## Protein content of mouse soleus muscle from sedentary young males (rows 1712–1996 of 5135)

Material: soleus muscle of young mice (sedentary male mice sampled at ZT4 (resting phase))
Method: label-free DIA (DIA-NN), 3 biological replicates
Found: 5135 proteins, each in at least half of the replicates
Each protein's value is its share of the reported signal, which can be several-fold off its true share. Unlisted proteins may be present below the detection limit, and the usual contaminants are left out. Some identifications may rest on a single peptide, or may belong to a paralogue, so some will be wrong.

Dap3 (Small ribosomal subunit protein mS29): 19 ppm; Aup1 (Lipid droplet-regulating VLDL assembly factor AUP1): 19 ppm; Pycr3 (Pyrroline-5-carboxylate reductase 3): 19 ppm; Fbp2 (Fructose-1,6-bisphosphatase isozyme 2): 19 ppm; Polr2b (DNA-directed RNA polymerase II subunit RPB2): 19 ppm; Clec3b (Tetranectin): 19 ppm; Lrp1 (Prolow-density lipoprotein receptor-related protein 1): 19 ppm; Hsph1 (Heat shock protein 105 kDa): 19 ppm; Nefl (Neurofilament light polypeptide): 19 ppm; Tsg101 (Tumor susceptibility gene 101 protein): 19 ppm; Osbp (Oxysterol-binding protein 1): 19 ppm.
Tbrg4 (FAST kinase domain-containing protein 4): 19 ppm; Sms (Spermine synthase): 19 ppm; Bpnt1 (3'(2'),5'-bisphosphate nucleotidase 1): 19 ppm; Nup210 (Nuclear pore membrane glycoprotein 210): 19 ppm; Sumo2 (Small ubiquitin-related modifier 2): 19 ppm; Etfrf1 (Electron transfer flavoprotein regulatory factor 1): 19 ppm; Psma7 (Proteasome subunit alpha type-7): 19 ppm; Eif2a (Eukaryotic translation initiation factor 2A): 19 ppm; Supt4h1a/Supt4h1b (Transcription elongation factor SPT4-A): 19 ppm; Picalm (Phosphatidylinositol-binding clathrin assembly protein): 19 ppm; Fbln5 (Fibulin-5): 19 ppm.
Col18a1 (Collagen alpha-1(XVIII) chain): 19 ppm; Clic1 (Chloride intracellular channel protein 1): 19 ppm; Tmem14c (Transmembrane protein 14C): 19 ppm, seen in 2 of 3; Mtnd4 (NADH-ubiquinone oxidoreductase chain 4): 19 ppm; Osbpl1a (Oxysterol-binding protein-related protein 1): 19 ppm; Sgta (Small glutamine-rich tetratricopeptide repeat-containing protein alpha): 19 ppm; Ufd1 (Ubiquitin recognition factor in ER-associated degradation protein 1): 19 ppm; Entpd2 (Ectonucleoside triphosphate diphosphohydrolase 2): 18 ppm; Manf (Mesencephalic astrocyte-derived neurotrophic factor): 18 ppm; Atp6v1b2 (V-type proton ATPase subunit B, brain isoform): 18 ppm; Usp2 (Ubiquitin carboxyl-terminal hydrolase 2): 18 ppm.
As3mt (Arsenite methyltransferase): 18 ppm; Nudt13 (NAD(P)H pyrophosphatase NUDT13, mitochondrial): 18 ppm; Paip1 (Polyadenylate-binding protein-interacting protein 1): 18 ppm; Dync1li2 (Cytoplasmic dynein 1 light intermediate chain 2): 18 ppm; Myoc (Myocilin): 18 ppm; Erp29 (Endoplasmic reticulum resident protein 29): 18 ppm; Dynll1 (Dynein light chain 1, cytoplasmic): 18 ppm; Vbp1 (Prefoldin subunit 3): 18 ppm; Hmgcl (Hydroxymethylglutaryl-CoA lyase, mitochondrial): 18 ppm; Ube2z (Ubiquitin-conjugating enzyme E2 Z): 18 ppm; Crot (Peroxisomal carnitine O-octanoyltransferase): 18 ppm.
Ccdc47 (PAT complex subunit CCDC47): 18 ppm; Marchf5 (E3 ubiquitin-protein ligase MARCHF5): 18 ppm; Cdc37 (Hsp90 co-chaperone Cdc37): 18 ppm; Sh3bgrl3 (SH3 domain-binding glutamic acid-rich-like protein 3): 18 ppm; Psmb3 (Proteasome subunit beta type-3): 18 ppm; Pm20d2 (Xaa-Arg dipeptidase): 18 ppm; Ap2b1 (AP-2 complex subunit beta): 18 ppm; Hnrnpf (Heterogeneous nuclear ribonucleoprotein F): 18 ppm; Sqor (Sulfide:quinone oxidoreductase, mitochondrial): 18 ppm; Ubxn1 (UBX domain-containing protein 1): 18 ppm; Serhl (Serine hydrolase-like protein): 18 ppm.
Eif3d (Eukaryotic translation initiation factor 3 subunit D): 18 ppm; Arl1 (ADP-ribosylation factor-like protein 1): 18 ppm; Mrpl44 (Large ribosomal subunit protein mL44): 18 ppm; Usp15 (Ubiquitin carboxyl-terminal hydrolase 15): 18 ppm; Ptgr3 (Prostaglandin reductase-3): 18 ppm; Sco2 (Protein SCO2 homolog, mitochondrial): 18 ppm; Eif2s2 (Eukaryotic translation initiation factor 2 subunit 2): 18 ppm; Tars1 (Threonine--tRNA ligase 1, cytoplasmic): 18 ppm; Rps6ka3 (Ribosomal protein S6 kinase alpha-3): 18 ppm; Tmem109 (Voltage-gated monoatomic cation channel TMEM109): 18 ppm; Chordc1 (Cysteine and histidine-rich domain-containing protein 1): 18 ppm.
Igf2r (Cation-independent mannose-6-phosphate receptor): 18 ppm; Gng12 (Guanine nucleotide-binding protein G(I)/G(S)/G(O) subunit gamma-12): 18 ppm; Anpep (Aminopeptidase N): 18 ppm; Nes (Nestin): 18 ppm; Ctbp1 (C-terminal-binding protein 1): 18 ppm; Lactb2 (Endoribonuclease LACTB2): 18 ppm; Ier3ip1 (Immediate early response 3-interacting protein 1): 18 ppm; Nsf (Vesicle-fusing ATPase): 18 ppm; Tmed7 (Transmembrane emp24 domain-containing protein 7): 18 ppm; Mrps27 (Small ribosomal subunit protein mS27): 18 ppm; Gpcpd1 (Glycerophosphocholine phosphodiesterase GPCPD1): 18 ppm.
Cmas (N-acylneuraminate cytidylyltransferase): 18 ppm; Lamtor1 (Ragulator complex protein LAMTOR1): 18 ppm; Etf1 (Eukaryotic peptide chain release factor subunit 1): 18 ppm; Emc3 (ER membrane protein complex subunit 3): 18 ppm; Slc25a15 (Mitochondrial ornithine transporter 1): 18 ppm; Zpr1 (Zinc finger protein ZPR1): 18 ppm; Nae1 (NEDD8-activating enzyme E1 regulatory subunit): 18 ppm; Rps27l (Small ribosomal subunit protein eS27-like): 18 ppm; Psmb4 (Proteasome subunit beta type-4): 18 ppm; Cutc (Copper homeostasis protein cutC homolog): 18 ppm; Ppp1r2 (Protein phosphatase inhibitor 2): 18 ppm.
Nlrx1 (NLR family member X1): 18 ppm; Celf1 (CUGBP Elav-like family member 1): 18 ppm; Rtca (RNA 3'-terminal phosphate cyclase): 18 ppm; Tango2 (Transport and Golgi organization 2 homolog): 18 ppm; Iars1 (Isoleucine--tRNA ligase, cytoplasmic): 18 ppm; Flot2 (Flotillin-2): 18 ppm; Naprt (Nicotinate phosphoribosyltransferase): 18 ppm; Thtpa (Thiamine-triphosphatase): 17 ppm; Ppp2r5e (Serine/threonine-protein phosphatase 2A 56 kDa regulatory subunit epsilon isoform): 17 ppm; Pfdn5 (Prefoldin subunit 5): 17 ppm; Enpp1 (Ectonucleotide pyrophosphatase/phosphodiesterase family member 1): 17 ppm.
Lgalsl (Galectin-related protein): 17 ppm; Cd9 (CD9 antigen): 17 ppm; Tcea3 (Transcription elongation factor A protein 3): 17 ppm; Atpaf1 (ATP synthase mitochondrial F1 complex assembly factor 1): 17 ppm; Aldh5a1 (Succinate-semialdehyde dehydrogenase, mitochondrial): 17 ppm; Ostf1 (Osteoclast-stimulating factor 1): 17 ppm; Rhog (Rho-related GTP-binding protein RhoG): 17 ppm; Anp32e (Acidic leucine-rich nuclear phosphoprotein 32 family member E): 17 ppm; Nup62 (Nuclear pore glycoprotein p62): 17 ppm; Mrps35 (Mitochondrial ribosomal protein S35): 17 ppm; Pnpt1 (Polyribonucleotide nucleotidyltransferase 1, mitochondrial): 17 ppm.
Psmd10 (26S proteasome non-ATPase regulatory subunit 10): 17 ppm; Coa3 (Cytochrome c oxidase assembly factor 3 homolog, mitochondrial): 17 ppm; Map2k1 (Dual specificity mitogen-activated protein kinase kinase 1): 17 ppm; Cpa3 (Mast cell carboxypeptidase A): 17 ppm; Nckap1 (Nck-associated protein 1): 17 ppm; Ldhd (Probable D-lactate dehydrogenase, mitochondrial): 17 ppm; Ensa (Alpha-endosulfine): 17 ppm; Ppp2r2d (Serine/threonine-protein phosphatase 2A 55 kDa regulatory subunit B delta isoform): 17 ppm; Dcakd (Dephospho-CoA kinase domain-containing protein): 17 ppm; Cmc2 (COX assembly mitochondrial protein 2 homolog): 17 ppm; Matr3 (Matrin-3): 17 ppm.
Abcf1 (ATP-binding cassette sub-family F member 1): 17 ppm; Psmb2 (Proteasome subunit beta type-2): 17 ppm; Prob1 (Proline rich basic protein 1): 17 ppm; Wnk1 (Serine/threonine-protein kinase WNK1): 17 ppm; Rab21 (Ras-related protein Rab-21): 17 ppm; Pcyt2 (Ethanolamine-phosphate cytidylyltransferase): 17 ppm; Eri3 (ERI1 exoribonuclease 3): 17 ppm; Elavl1 (ELAV-like protein 1): 17 ppm; Vps26a (Vacuolar protein sorting-associated protein 26A): 17 ppm; Gda (Guanine deaminase): 17 ppm; Fndc3b (Fibronectin type III domain-containing protein 3B): 17 ppm.
Ndufaf2 (NADH dehydrogenase [ubiquinone] 1 alpha subcomplex assembly factor 2): 17 ppm; Grb14 (Growth factor receptor-bound protein 14): 17 ppm; Nln (Neurolysin, mitochondrial): 17 ppm; Arl3 (ADP-ribosylation factor-like protein 3): 17 ppm; Map2k3 (Dual specificity mitogen-activated protein kinase kinase 3): 17 ppm; Amacr (Amacr protein): 17 ppm; Lmo7 (LIM domain only 7): 17 ppm; Ide (Insulin-degrading enzyme): 17 ppm; Slc35a4: 17 ppm; Gpam (Glycerol-3-phosphate acyltransferase 1, mitochondrial): 17 ppm; Hmgb2 (High mobility group protein B2): 17 ppm.
Oga (Protein O-GlcNAcase): 17 ppm; Fam98b (Protein FAM98B): 17 ppm; Tmem38b (Trimeric intracellular cation channel type B): 17 ppm; Mecp2 (Methyl-CpG-binding protein 2): 17 ppm; Prps1l1 (ribose-phosphate diphosphokinase): 17 ppm; Snx2 (Sorting nexin-2): 17 ppm; Cyth2 (Cytohesin-2): 17 ppm; Msrb2 (Methionine-R-sulfoxide reductase B2, mitochondrial): 17 ppm; Tab1 (TGF-beta-activated kinase 1 and MAP3K7-binding protein 1): 17 ppm; Pdpk1 (3-phosphoinositide-dependent protein kinase 1): 17 ppm; Myh14 (Myosin-14): 17 ppm.
Gnaq (Guanine nucleotide-binding protein G(q) subunit alpha): 17 ppm; D17h6s53e (Uncharacterized protein C6orf47 homolog): 17 ppm; Oxld1 (Oxidoreductase-like domain-containing protein 1): 16 ppm; Clic5 (Chloride intracellular channel protein 5): 16 ppm; Fbl (rRNA 2'-O-methyltransferase fibrillarin): 16 ppm; Ciao3 (Cytosolic iron-sulfur assembly component 3): 16 ppm; Map2k2 (Dual specificity mitogen-activated protein kinase kinase 2): 16 ppm; Cd93 (Complement component C1q receptor): 16 ppm; Msrb3 (Methionine-R-sulfoxide reductase B3, mitochondrial): 16 ppm; Dhrs1 (Dehydrogenase/reductase SDR family member 1): 16 ppm; Ube2b (Ubiquitin-conjugating enzyme E2 B): 16 ppm.
Mrpl17 (Large ribosomal subunit protein bL17m): 16 ppm; Mcam (Cell surface glycoprotein MUC18): 16 ppm; Gstt3 (Glutathione S-transferase theta-3): 16 ppm; Dpm1 (Dolichol-phosphate mannosyltransferase subunit 1): 16 ppm; Crip2 (Cysteine-rich protein 2): 16 ppm; Hypk (Huntingtin-interacting protein K): 16 ppm; Tnc (Tenascin): 16 ppm; Smim20 (Small integral membrane protein 20): 16 ppm; Scoc (Short coiled-coil protein): 16 ppm; Emc7 (Endoplasmic reticulum membrane protein complex subunit 7): 16 ppm; Preb (Guanine nucleotide-exchange factor SEC12): 16 ppm.
Hccs (Holocytochrome c-type synthase): 16 ppm; Smtnl2 (Smoothelin-like protein 2): 16 ppm; Nrbp1 (Nuclear receptor-binding protein): 16 ppm; Dcps (m7GpppX diphosphatase): 16 ppm; Trim28 (Transcription intermediary factor 1-beta): 16 ppm; Sync (Syncoilin): 16 ppm; Podxl (Podocalyxin): 16 ppm; Naa35 (N-alpha-acetyltransferase 35, NatC auxiliary subunit): 16 ppm; Golga4 (Golgin subfamily A member 4): 16 ppm; Ecsit (Evolutionarily conserved signaling intermediate in Toll pathway, mitochondrial): 16 ppm; Carm1 (Histone-arginine methyltransferase CARM1): 16 ppm.
Rpl28 (Large ribosomal subunit protein eL28): 16 ppm; Ppp6c (Serine/threonine-protein phosphatase 6 catalytic subunit): 16 ppm; Prkca (Protein kinase C): 16 ppm; Pptc7 (Protein phosphatase PTC7 homolog): 16 ppm; Lrpap1 (Alpha-2-macroglobulin receptor-associated protein): 16 ppm; Dusp23 (Dual specificity protein phosphatase 23): 16 ppm; Abcc9 (ATP-binding cassette sub-family C member 9): 16 ppm; Mat2a (S-adenosylmethionine synthase isoform type-2): 16 ppm; Atxn10 (Ataxin-10): 16 ppm; Pabpc1 (Polyadenylate-binding protein 1): 16 ppm; Agbl1 (Cytosolic carboxypeptidase 4): 16 ppm.
Apob (Apolipoprotein B-100): 16 ppm; Drg2 (Developmentally-regulated GTP-binding protein 2): 16 ppm; Crkl (Crk-like protein): 16 ppm; Timm10 (Mitochondrial import inner membrane translocase subunit Tim10): 16 ppm; Oxr1 (Oxidation resistance protein 1): 16 ppm; Acsf2 (Medium-chain acyl-CoA ligase ACSF2, mitochondrial): 16 ppm; Ubl5 (Ubiquitin-like protein 5): 16 ppm; Rpl29 (Large ribosomal subunit protein eL29): 16 ppm; Spag9 (C-Jun-amino-terminal kinase-interacting protein 4): 16 ppm; Apex1 (DNA repair nuclease/redox regulator APEX1): 16 ppm; Myd88 (Myeloid differentiation primary response protein MyD88): 16 ppm.
Nmnat3 (Nicotinamide/nicotinic acid mononucleotide adenylyltransferase 3): 16 ppm; Klkb1 (Plasma kallikrein): 16 ppm; Ddx6 (Probable ATP-dependent RNA helicase DDX6): 16 ppm; Samhd1 (Deoxynucleoside triphosphate triphosphohydrolase SAMHD1): 16 ppm; Prpf19 (Pre-mRNA-processing factor 19): 16 ppm; Dera (Deoxyribose-phosphate aldolase): 16 ppm; Dad1 (Dolichyl-diphosphooligosaccharide--protein glycosyltransferase subunit DAD1): 16 ppm; Chmp1b1 (Charged multivesicular body protein 1B1): 16 ppm, seen in 2 of 3; Cpox (Oxygen-dependent coproporphyrinogen-III oxidase, mitochondrial): 16 ppm; Arhgef12 (Rho guanine nucleotide exchange factor 12): 16 ppm; Sec11a (Signal peptidase complex catalytic subunit SEC11A): 16 ppm.
Copz2 (Coatomer subunit zeta-2): 16 ppm; Slc35b1 (Solute carrier family 35 member B1): 16 ppm; Tars3 (Threonine--tRNA ligase 2, cytoplasmic): 16 ppm; Mtm1 (Myotubularin): 16 ppm; Abhd14b (Putative protein-lysine deacylase ABHD14B): 16 ppm; Fxr2 (FMR1 autosomal homolog 2): 16 ppm; Por (NADPH--cytochrome P450 reductase): 16 ppm; Parp3 (Protein mono-ADP-ribosyltransferase PARP3): 16 ppm; Cap1 (Adenylyl cyclase-associated protein 1): 16 ppm; Ireb2 (Iron-responsive element-binding protein 2): 16 ppm; Naa50 (N-alpha-acetyltransferase 50): 16 ppm.
Alad (Delta-aminolevulinic acid dehydratase): 16 ppm; Ezr (Ezrin): 16 ppm; Qrsl1 (Glutamyl-tRNA(Gln) amidotransferase subunit A, mitochondrial): 16 ppm; Fnta (Protein farnesyltransferase/geranylgeranyltransferase type-1 subunit alpha): 15 ppm; Mrps18b (Small ribosomal subunit protein mS40): 15 ppm; Palld (Palladin): 15 ppm; Mapre1 (Microtubule-associated protein RP/EB family member 1): 15 ppm; Mrps28 (Small ribosomal subunit protein bS1m): 15 ppm; Cma1 (Chymase): 15 ppm; Epb41 (Protein 4.1): 15 ppm; Mrpl21 (Large ribosomal subunit protein bL21m): 15 ppm.
Fmo2 (Dimethylaniline monooxygenase [N-oxide-forming] 2): 15 ppm; Usp47 (Ubiquitin carboxyl-terminal hydrolase 47): 15 ppm; Pxmp2 (Peroxisomal membrane protein 2): 15 ppm; S100a16 (Protein S100-A16): 15 ppm; Derl1 (Derlin-1): 15 ppm; H1-1 (Histone H1.1): 15 ppm; Raly (RRM domain-containing protein): 15 ppm; Gnpat (Dihydroxyacetone phosphate acyltransferase): 15 ppm; Nif3l1 (NIF3-like protein 1): 15 ppm; Acsf3 (Malonate--CoA ligase ACSF3, mitochondrial): 15 ppm; Dph5 (Diphthine methyl ester synthase): 15 ppm.
Mtfr1l (Mitochondrial fission regulator 1-like): 15 ppm; Epm2a (Laforin): 15 ppm; Lsmem2 (Leucine-rich single-pass membrane protein 2): 15 ppm; Slc41a3 (Solute carrier family 41 member 3): 15 ppm; Mrpl50 (Large ribosomal subunit protein mL50): 15 ppm; Nherf2 (Na(+)/H(+) exchange regulatory cofactor NHE-RF2): 15 ppm; Ikbkg (NF-kappa-B essential modulator): 15 ppm; Lrrc2 (Leucine-rich repeat-containing protein 2): 15 ppm; Rpl18a (Large ribosomal subunit protein eL20): 15 ppm; Eif4b (Eukaryotic translation initiation factor 4B): 15 ppm; Hrg (Histidine-rich glycoprotein): 15 ppm.
Ube2d1 (Ubiquitin-conjugating enzyme E2 D1): 15 ppm; Usp4 (Ubiquitin carboxyl-terminal hydrolase 4): 15 ppm; Ilf3 (Interleukin enhancer-binding factor 3): 15 ppm; Asah1 (Acid ceramidase): 15 ppm; Grn (Progranulin): 15 ppm; Smtn (Smoothelin): 15 ppm; Mat2b (Methionine adenosyltransferase 2 subunit beta): 15 ppm; Mob1b/Mob1a (MOB kinase activator 1B): 15 ppm; Map1lc3a (Microtubule-associated protein 1 light chain 3 alpha): 15 ppm; Iba57 (Iron-sulfur cluster assembly factor IBA57, mitochondrial): 15 ppm; Nono (Non-POU domain-containing octamer-binding protein): 15 ppm.
2310061I04Rik (RIKEN cDNA 2310061I04 gene): 15 ppm; Rab5b (Ras-related protein Rab-5B): 15 ppm; Rnf213 (E3 ubiquitin-protein ligase RNF213): 15 ppm; Ptcd3 (Small ribosomal subunit protein mS39): 15 ppm; Rars2 (Probable arginine--tRNA ligase, mitochondrial): 15 ppm; Nisch (Nischarin): 15 ppm; Cpped1 (Serine/threonine-protein phosphatase CPPED1): 15 ppm; Dmac2l (ATP synthase subunit s, mitochondrial): 15 ppm; Psmb1 (Proteasome subunit beta type-1): 15 ppm; Thbs1 (Thrombospondin-1): 15 ppm.